**peptidylprolyl isomerase (AIP), Equus caballus**

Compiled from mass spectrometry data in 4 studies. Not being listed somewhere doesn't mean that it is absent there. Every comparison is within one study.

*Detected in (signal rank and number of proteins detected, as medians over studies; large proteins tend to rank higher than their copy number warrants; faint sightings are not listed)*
* superficial digital flexor tendon	no. 750 of 4600 (1 study)
* common digital extensor tendon	no. 840 of 3800 (1 study)
* deep digital flexor tendon	no. 1000 of 3900 (1 study)
* articular cartilage	no. 1400 of 3000 (1 study)
* left atrium	no. 1800 of 4500 (1 study)
* right atrium	no. 1900 of 4800 (1 study)
* left ventricle	no. 1900 of 4500 (1 study)
* right ventricle	no. 2000 of 4600 (1 study)
* myofibroblasts	no. 2100 of 3200 (1 study)